# LOC100381804 WPP domain-containing protein in Zea mays

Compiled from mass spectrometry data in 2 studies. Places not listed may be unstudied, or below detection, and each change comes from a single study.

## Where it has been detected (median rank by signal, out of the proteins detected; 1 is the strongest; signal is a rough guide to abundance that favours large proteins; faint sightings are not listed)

• leaf [#620 of 1400 (2 studies, 570 to 680)]
• root [#680 of 1000 (1 study)]

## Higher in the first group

• PEG osmotic stress vs control in sensitive line, in leaves of popcorn maize seedlings of the osmotic-sensitive inbred line 1877-3: 2.1× (n=3)